**Bos taurus UFM1 – Ubiquitin-fold modifier 1**

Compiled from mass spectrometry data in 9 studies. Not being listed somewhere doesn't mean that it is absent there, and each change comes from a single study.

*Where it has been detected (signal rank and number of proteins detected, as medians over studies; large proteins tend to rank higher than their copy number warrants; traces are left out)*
* granulosa cells | no. 390 of 4100 (1 study)
* testis | no. 930 of 4400 (1 study)
* endometrial epithelial cells | no. 800 of 1700 (1 study)
* corpus luteum | no. 810 of 1700 (1 study)
* anterior pituitary | no. 1400 of 3800 (1 study)
* submandibular gland | no. 1400 of 3100 (1 study)
* MDBK cells (Bos taurus with Caprine alphaherpesvirus 1) | no. 1500 of 3100 (1 study)
* MDBK cells | no. 1600 of 3100 (1 study)
* rumen epithelium | no. 2000 of 3000 (1 study)

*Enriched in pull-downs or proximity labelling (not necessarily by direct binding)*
* immunoprecipitates from bovine testis | anti-alpha4s pull-down vs OX8 control antibody pull-down | 20-fold (n=4)